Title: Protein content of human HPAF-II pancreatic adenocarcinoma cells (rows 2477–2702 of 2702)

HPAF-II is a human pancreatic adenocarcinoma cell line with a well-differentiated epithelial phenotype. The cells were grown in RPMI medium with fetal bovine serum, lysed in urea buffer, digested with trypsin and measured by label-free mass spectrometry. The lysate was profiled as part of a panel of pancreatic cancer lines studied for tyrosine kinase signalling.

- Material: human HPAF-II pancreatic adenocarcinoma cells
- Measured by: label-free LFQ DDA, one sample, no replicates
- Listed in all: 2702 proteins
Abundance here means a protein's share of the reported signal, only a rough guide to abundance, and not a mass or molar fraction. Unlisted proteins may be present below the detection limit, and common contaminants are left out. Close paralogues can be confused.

APOL1 (Apolipoprotein L1) [O14791]: 12 ppm; SMN1 (Survival motor neuron protein) [Q16637]: 12 ppm; SMARCC1 (SWI/SNF complex subunit SMARCC1) [Q92922]: 12 ppm; POLR2C (DNA-directed RNA polymerase II subunit RPB3) [P19387]: 12 ppm; AKAP8 (A-kinase anchor protein 8) [O43823]: 12 ppm; FAM114A2 (Protein FAM114A2) [Q9NRY5]: 12 ppm; BABAM2 (BRISC and BRCA1-A complex member 2) [Q9NXR7]: 12 ppm; EXOSC2 (Exosome complex component RRP4) [Q13868]: 12 ppm; UBR7 (Putative E3 ubiquitin-protein ligase UBR7) [Q8N806]: 12 ppm.
KPNA1 (Importin subunit alpha-5) [P52294]: 12 ppm; MMS19 (MMS19 nucleotide excision repair protein homolog) [Q96T76]: 12 ppm; MAPRE3 (Microtubule-associated protein RP/EB family member 3) [Q9UPY8]: 12 ppm; CES2 (Cocaine esterase) [O00748]: 12 ppm; MON2 (Protein MON2 homolog) [Q7Z3U7]: 12 ppm; MRPL48 (Large ribosomal subunit protein mL48) [Q96GC5]: 12 ppm; LPCAT1 (Lysophosphatidylcholine acyltransferase 1) [Q8NF37]: 12 ppm; HMCES (Abasic site processing protein HMCES) [Q96FZ2]: 12 ppm; DNAJB6 (DnaJ homolog subfamily B member 6) [O75190]: 12 ppm.
RBBP5 (Retinoblastoma-binding protein 5) [Q15291]: 12 ppm; SKIC2 (Superkiller complex protein 2) [Q15477]: 12 ppm; BYSL (Bystin) [Q13895]: 11 ppm; RMDN1 (Regulator of microtubule dynamics protein 1) [Q96DB5]: 11 ppm; SLC25A4 (ADP/ATP translocase 1) [P12235]: 11 ppm; ITGB5 (Integrin beta-5) [P18084]: 11 ppm; NKRF (NF-kappa-B-repressing factor) [O15226]: 11 ppm; WDR26 (WD repeat-containing protein 26) [Q9H7D7]: 11 ppm; NBN (Nibrin) [O60934]: 11 ppm.
PPP2R5C (Serine/threonine-protein phosphatase 2A 56 kDa regulatory subunit gamma isoform) [Q13362]: 11 ppm; CPM (Carboxypeptidase M) [P14384]: 11 ppm; CSTF3 (Cleavage stimulation factor subunit 3) [Q12996]: 11 ppm; YTHDF1 (YTH domain-containing family protein 1) [Q9BYJ9]: 11 ppm; VAC14 (Protein VAC14 homolog) [Q08AM6]: 11 ppm; ARHGAP5 (Rho GTPase-activating protein 5) [Q13017]: 11 ppm; SLC4A1AP (Kanadaptin) [Q9BWU0]: 11 ppm; NELFCD (Negative elongation factor C/D) [Q8IXH7]: 11 ppm; STEAP1 (STEAP1 protein) [Q9UHE8]: 11 ppm.
HSD11B2 (11-beta-hydroxysteroid dehydrogenase type 2) [P80365]: 11 ppm; ATP2C1 (Calcium-transporting ATPase type 2C member 1) [P98194]: 11 ppm; MAP7 (Ensconsin) [Q14244]: 11 ppm; EGLN1 (Egl nine homolog 1) [Q9GZT9]: 11 ppm; METAP2 (Methionine aminopeptidase 2) [P50579]: 11 ppm; TSC22D4 (TSC22 domain family protein 4) [Q9Y3Q8]: 11 ppm; VPS51 (Vacuolar protein sorting-associated protein 51 homolog) [Q9UID3]: 11 ppm; PNKP (Bifunctional polynucleotide phosphatase/kinase) [Q96T60]: 11 ppm; ATG16L1 (Autophagy-related protein 16-1) [Q676U5]: 11 ppm.
XIAP (E3 ubiquitin-protein ligase XIAP) [P98170]: 11 ppm; LAMA5 (Laminin subunit alpha-5) [O15230]: 11 ppm; FDX1 (Adrenodoxin, mitochondrial) [P10109]: 11 ppm; PAK1 (Serine/threonine-protein kinase PAK 1) [Q13153]: 10 ppm; HMGN3 (High mobility group nucleosome-binding domain-containing protein 3) [Q15651]: 10 ppm; SFT2D3 (Vesicle transport protein SFT2C) [Q587I9]: 10 ppm; TPRKB (EKC/KEOPS complex subunit TPRKB) [Q9Y3C4]: 10 ppm; SPATS2 (Spermatogenesis-associated serine-rich protein 2) [Q86XZ4]: 10 ppm; EMC4 (ER membrane protein complex subunit 4) [Q5J8M3]: 10 ppm.
GTF3C4 (General transcription factor 3C polypeptide 4) [Q9UKN8]: 10 ppm; FKBP5 (Peptidyl-prolyl cis-trans isomerase FKBP5) [Q13451]: 10 ppm; NUCKS1 (Nuclear ubiquitous casein and cyclin-dependent kinase substrate 1) [Q9H1E3]: 10 ppm; GNL3 (Guanine nucleotide-binding protein-like 3) [Q9BVP2]: 10 ppm; CCNT1 (Cyclin-T1) [O60563]: 10 ppm; BRD4 (Bromodomain-containing protein 4) [O60885]: 10 ppm; IFIT5 (Interferon-induced protein with tetratricopeptide repeats 5) [Q13325]: 10 ppm; B3GALT5 (Beta-1,3-galactosyltransferase 5) [Q9Y2C3]: 10 ppm; UPF2 (Regulator of nonsense transcripts 2) [Q9HAU5]: 10 ppm.
PSMG2 (Proteasome assembly chaperone 2) [Q969U7]: 10 ppm; SEC24A (Protein transport protein Sec24A) [O95486]: 10 ppm; UNC93B1 (Protein unc-93 homolog B1) [Q9H1C4]: 9.9 ppm; SERINC3 (Serine incorporator 3) [Q13530]: 9.9 ppm; GTPBP10 (GTP-binding protein 10) [A4D1E9]: 9.8 ppm; RLIG1 (RNA ligase 1) [Q8N999]: 9.7 ppm; PRKCD (Protein kinase C delta type) [Q05655]: 9.7 ppm; GSTZ1 (Maleylacetoacetate isomerase) [O43708]: 9.7 ppm; BCL2L13 (Bcl-2-like protein 13) [Q9BXK5]: 9.6 ppm.
FAM91A1 (Protein FAM91A1) [Q658Y4]: 9.6 ppm; OSBPL10 (Oxysterol-binding protein-related protein 10) [Q9BXB5]: 9.6 ppm; HERC4 (Probable E3 ubiquitin-protein ligase HERC4) [Q5GLZ8]: 9.6 ppm; AKT1 (RAC-alpha serine/threonine-protein kinase) [P31749]: 9.6 ppm; PARD3 (Partitioning defective 3 homolog) [Q8TEW0]: 9.6 ppm; RGPD3/RGPD4/RGPD1/… (RanBP2-like and GRIP domain-containing protein 3) [A6NKT7]: 9.5 ppm; ATP6V1H (V-type proton ATPase subunit H) [Q9UI12]: 9.4 ppm; TRAPPC12 (Trafficking protein particle complex subunit 12) [Q8WVT3]: 9.4 ppm; OGT (UDP-N-acetylglucosamine--peptide N-acetylglucosaminyltransferase 110 kDa subunit) [O15294]: 9.4 ppm.
AP1S1 (AP-1 complex subunit sigma-1A) [P61966]: 9.4 ppm; ASAP2 (Arf-GAP with SH3 domain, ANK repeat and PH domain-containing protein 2) [O43150]: 9.3 ppm; GALC (Galactocerebrosidase) [P54803]: 9.3 ppm; ADA (Adenosine deaminase) [P00813]: 9.3 ppm; EHHADH (Peroxisomal bifunctional enzyme) [Q08426]: 9.2 ppm; SAP30BP (SAP30-binding protein) [Q9UHR5]: 9.2 ppm; STAG2 (Cohesin subunit SA-2) [Q8N3U4]: 9.2 ppm; YIPF6 (Protein YIPF6) [Q96EC8]: 9.2 ppm; EXOSC9 (Exosome complex component RRP45) [Q06265]: 9.1 ppm.
RABEP2 (Rab GTPase-binding effector protein 2) [Q9H5N1]: 9.1 ppm; MYD88 (Myeloid differentiation primary response protein MyD88) [Q99836]: 9.1 ppm; TEP1 (Telomerase protein component 1) [Q99973]: 9 ppm; SELENOF (Selenoprotein F) [O60613]: 9 ppm; AGFG2 (Arf-GAP domain and FG repeat-containing protein 2) [O95081]: 9 ppm; ZPR1 (Zinc finger protein ZPR1) [O75312]: 8.9 ppm; KIF3A (Kinesin-like protein KIF3A) [Q9Y496]: 8.9 ppm; VIPAS39 (Spermatogenesis-defective protein 39 homolog) [Q9H9C1]: 8.9 ppm; GLYR1 (Cytokine-like nuclear factor N-PAC) [Q49A26]: 8.9 ppm.
IPO11 (Importin-11) [Q9UI26]: 8.8 ppm; WDR11 (WD repeat-containing protein 11) [Q9BZH6]: 8.8 ppm; ARFIP2 (Arfaptin-2) [P53365]: 8.7 ppm; PDPK1 (3-phosphoinositide-dependent protein kinase 1) [O15530]: 8.7 ppm; SLC25A12 (Electrogenic aspartate/glutamate antiporter SLC25A12, mitochondrial) [O75746]: 8.7 ppm; STBD1 (Starch-binding domain-containing protein 1) [O95210]: 8.6 ppm; ELF3 (ETS-related transcription factor Elf-3) [P78545]: 8.6 ppm; DAB2 (Disabled homolog 2) [P98082]: 8.6 ppm; ADGRF1 (Adhesion G-protein coupled receptor F1) [Q5T601]: 8.6 ppm.
GRAMD2B (GRAM domain-containing protein 2B) [Q96HH9]: 8.4 ppm; CRNKL1 (Crooked neck-like protein 1) [Q9BZJ0]: 8.4 ppm; PPP4R3A (Serine/threonine-protein phosphatase 4 regulatory subunit 3A) [Q6IN85]: 8.4 ppm; OXSM (3-oxoacyl-[acyl-carrier-protein] synthase, mitochondrial) [Q9NWU1]: 8.4 ppm; RCL1 (RNA 3'-terminal phosphate cyclase-like protein) [Q9Y2P8]: 8.3 ppm; AFG2A (ATPase family gene 2 protein homolog A) [Q8NB90]: 8.3 ppm; ERN2 (Serine/threonine-protein kinase/endoribonuclease IRE2) [Q76MJ5]: 8.2 ppm; AUP1 (Lipid droplet-regulating VLDL assembly factor AUP1) [Q9Y679]: 8.2 ppm; FNBP4 (Formin-binding protein 4) [Q8N3X1]: 8.2 ppm.
CMTR1 (Cap-specific mRNA (nucleoside-2'-O-)-methyltransferase 1) [Q8N1G2]: 8.2 ppm; TGFBR2 (TGF-beta receptor type-2) [P37173]: 8.2 ppm; PKP4 (Plakophilin-4) [Q99569]: 8.1 ppm; CHM (Rab proteins geranylgeranyltransferase component A 1) [P24386]: 8 ppm; PPFIBP1 (Liprin-beta-1) [Q86W92]: 8 ppm; MRPL32 (Large ribosomal subunit protein bL32m) [Q9BYC8]: 7.8 ppm; TOP2B (DNA topoisomerase 2-beta) [Q02880]: 7.8 ppm; PRTFDC1 (Phosphoribosyltransferase domain-containing protein 1) [Q9NRG1]: 7.8 ppm; CCDC12 (Coiled-coil domain-containing protein 12) [Q8WUD4]: 7.8 ppm.
STX18 (Syntaxin-18) [Q9P2W9]: 7.8 ppm; KIAA2013 (Uncharacterized protein KIAA2013) [Q8IYS2]: 7.7 ppm; DNAJB12 (DnaJ homolog subfamily B member 12) [Q9NXW2]: 7.7 ppm; GOSR2 (Golgi SNAP receptor complex member 2) [O14653]: 7.7 ppm; PTRH1 (Peptidyl-tRNA hydrolase) [Q86Y79]: 7.6 ppm; ACOT11 (Acyl-coenzyme A thioesterase 11) [Q8WXI4]: 7.6 ppm; PCCB (Propionyl-CoA carboxylase beta chain, mitochondrial) [P05166]: 7.6 ppm; GDAP1 (Ganglioside-induced differentiation-associated protein 1) [Q8TB36]: 7.6 ppm; AMFR (E3 ubiquitin-protein ligase AMFR) [Q9UKV5]: 7.6 ppm.
CDKN2A (Cyclin-dependent kinase inhibitor 2A) [P42771]: 7.5 ppm; TERF2IP (Telomeric repeat-binding factor 2-interacting protein 1) [Q9NYB0]: 7.4 ppm; DCUN1D5 (DCN1-like protein 5) [Q9BTE7]: 7.4 ppm; NCSTN (Nicastrin) [Q92542]: 7.4 ppm; AZGP1 (Zinc-alpha-2-glycoprotein) [P25311]: 7.4 ppm; KYNU (Kynureninase) [Q16719]: 7.3 ppm; TOM1L2 (TOM1-like protein 2) [Q6ZVM7]: 7.2 ppm; EMC3 (ER membrane protein complex subunit 3) [Q9P0I2]: 7.2 ppm; CNOT11 (CCR4-NOT transcription complex subunit 11) [Q9UKZ1]: 7 ppm.
DNAJC11 (DnaJ homolog subfamily C member 11) [Q9NVH1]: 7 ppm; YME1L1 (ATP-dependent zinc metalloprotease YME1L1) [Q96TA2]: 6.9 ppm; CDK9 (Cyclin-dependent kinase 9) [P50750]: 6.9 ppm; CYP20A1 (Cytochrome P450 20A1) [Q6UW02]: 6.8 ppm; GPRC5C (G-protein coupled receptor family C group 5 member C) [Q9NQ84]: 6.8 ppm; CLASP2 (CLIP-associating protein 2) [O75122]: 6.7 ppm; CNOT10 (CCR4-NOT transcription complex subunit 10) [Q9H9A5]: 6.6 ppm; DCTN6 (Dynactin subunit 6) [O00399]: 6.4 ppm; EIF2D (Eukaryotic translation initiation factor 2D) [P41214]: 6.3 ppm.
OS9 (Protein OS-9) [Q13438]: 6.2 ppm; DCTN5 (Dynactin subunit 5) [Q9BTE1]: 6.2 ppm; MRGBP (MRG/MORF4L-binding protein) [Q9NV56]: 6.2 ppm; CEMIP2 (Cell surface hyaluronidase CEMIP2) [Q9UHN6]: 6.1 ppm; IRS1 (Insulin receptor substrate 1) [P35568]: 6.1 ppm; UPF3B (Regulator of nonsense transcripts 3B) [Q9BZI7]: 6.1 ppm; EFNB2 (Ephrin-B2) [P52799]: 6.1 ppm; GGT2P/GGT3P/GGT1 (Inactive glutathione hydrolase 2) [P36268]: 6 ppm; ABRAXAS2 (BRISC complex subunit Abraxas 2) [Q15018]: 6 ppm.
VAV1 (Proto-oncogene vav) [P15498]: 5.9 ppm; BAG5 (BAG family molecular chaperone regulator 5) [Q9UL15]: 5.9 ppm; PHACTR4 (Phosphatase and actin regulator 4) [Q8IZ21]: 5.9 ppm; RIF1 (Telomere-associated protein RIF1) [Q5UIP0]: 5.8 ppm; CWC22 (Pre-mRNA-splicing factor CWC22 homolog) [Q9HCG8]: 5.8 ppm; SLC44A4 (Choline transporter-like protein 4) [Q53GD3]: 5.8 ppm; ATG2A (Autophagy-related protein 2 homolog A) [Q2TAZ0]: 5.8 ppm; CLPTM1L (Lipid scramblase CLPTM1L) [Q96KA5]: 5.7 ppm; ATG13 (Autophagy-related protein 13) [O75143]: 5.7 ppm.
YIF1A (Protein YIF1A) [O95070]: 5.6 ppm; ATP6AP2 (Renin receptor) [O75787]: 5.6 ppm; BAZ1A (Bromodomain adjacent to zinc finger domain protein 1A) [Q9NRL2]: 5.6 ppm; MSMO1 (Methylsterol monooxygenase 1) [Q15800]: 5.5 ppm; WFDC2 (WAP four-disulfide core domain protein 2) [Q14508]: 5.4 ppm; NUP188 (Nucleoporin NUP188) [Q5SRE5]: 5.3 ppm; CDKN2B (Cyclin-dependent kinase 4 inhibitor B) [P42772]: 5.3 ppm; CA13 (Carbonic anhydrase 13) [Q8N1Q1]: 5.3 ppm; GTF2F1 (General transcription factor IIF subunit 1) [P35269]: 5.2 ppm.
METTL1 (tRNA (guanine-N(7)-)-methyltransferase) [Q9UBP6]: 5.2 ppm; LUZP1 (Leucine zipper protein 1) [Q86V48]: 5.1 ppm; LDAH (Lipid droplet-associated hydrolase) [Q9H6V9]: 5 ppm; VPS45 (Vacuolar protein sorting-associated protein 45) [Q9NRW7]: 5 ppm; RUNX1 (Runt-related transcription factor 1) [Q01196]: 4.7 ppm; ZC3H13 (Zinc finger CCCH domain-containing protein 13) [Q5T200]: 4.7 ppm; CASC3 (Protein CASC3) [O15234]: 4.6 ppm; ARHGAP45 (Rho GTPase-activating protein 45) [Q92619]: 4.5 ppm; BIRC6 (Dual E2 ubiquitin-conjugating enzyme/E3 ubiquitin-protein ligase BIRC6) [Q9NR09]: 4.5 ppm.
GXYLT1 (Glucoside xylosyltransferase 1) [Q4G148]: 4.5 ppm; VPS33A (Vacuolar protein sorting-associated protein 33A) [Q96AX1]: 4.4 ppm; DENND10/DENND10P1 (DENN domain-containing protein 10) [Q8TCE6]: 4.3 ppm; ARAP1 (Arf-GAP with Rho-GAP domain, ANK repeat and PH domain-containing protein 1) [Q96P48]: 4.3 ppm; RBM19 (Probable RNA-binding protein 19) [Q9Y4C8]: 4.3 ppm; POU2F1 (POU domain, class 2, transcription factor 1) [P14859]: 4.2 ppm; HEATR5B (HEAT repeat-containing protein 5B) [Q9P2D3]: 4.2 ppm; PPIP5K2 (Inositol hexakisphosphate and diphosphoinositol-pentakisphosphate kinase 2) [O43314]: 4.1 ppm; CHAMP1 (Chromosome alignment-maintaining phosphoprotein 1) [Q96JM3]: 3.9 ppm.
ZMYM2 (Zinc finger MYM-type protein 2) [Q9UBW7]: 3.8 ppm; ATRX (Transcriptional regulator ATRX) [P46100]: 3.8 ppm; TLE3 (Transducin-like enhancer protein 3) [Q04726]: 3.7 ppm; COG8 (Conserved oligomeric Golgi complex subunit 8) [Q96MW5]: 3.6 ppm; NUBPL (Iron-sulfur cluster transfer protein NUBPL) [Q8TB37]: 3.6 ppm; UBE2O ((E3-independent) E2 ubiquitin-conjugating enzyme) [Q9C0C9]: 3.5 ppm; TMED8 (Protein TMED8) [Q6PL24]: 3.4 ppm; KANK2 (KN motif and ankyrin repeat domain-containing protein 2) [Q63ZY3]: 3.3 ppm; CAMSAP1 (Calmodulin-regulated spectrin-associated protein 1) [Q5T5Y3]: 3.3 ppm.
ARR3 (Arrestin-C) [P36575]: 3.1 ppm; RFC1 (Replication factor C subunit 1) [P35251]: 3 ppm; ZNF24 (Zinc finger protein 24) [P17028]: 3 ppm; MPHOSPH8 (M-phase phosphoprotein 8) [Q99549]: 3 ppm; MCEE (Methylmalonyl-CoA epimerase, mitochondrial) [Q96PE7]: 3 ppm; NT5DC2 (5'-nucleotidase domain-containing protein 2) [Q9H857]: 3 ppm; FMR1 (Fragile X messenger ribonucleoprotein 1) [Q06787]: 3 ppm; RNF170 (E3 ubiquitin-protein ligase RNF170) [Q96K19]: 2.9 ppm; CANT1 (Soluble calcium-activated nucleotidase 1) [Q8WVQ1]: 2.7 ppm.
GGCX (Vitamin K-dependent gamma-carboxylase) [P38435]: 2.5 ppm; SIGMAR1 (Sigma non-opioid intracellular receptor 1) [Q99720]: 2.3 ppm; STEEP1 (STING ER exit protein) [Q9H5V9]: 2.2 ppm; RAPGEF6 (Rap guanine nucleotide exchange factor 6) [Q8TEU7]: 2.1 ppm; CRELD1 (Protein disulfide isomerase CRELD1) [Q96HD1]: 1.9 ppm; METTL26 (Methyltransferase-like 26) [Q96S19]: 1.8 ppm; TAF6 (Transcription initiation factor TFIID subunit 6) [P49848]: 1.7 ppm; INTS1 (Integrator complex subunit 1) [Q8N201]: 1.6 ppm; LENG8 (Leukocyte receptor cluster member 8) [Q96PV6]: 1.3 ppm.
SREK1IP1 (Protein SREK1IP1) [Q8N9Q2]: 1.3 ppm.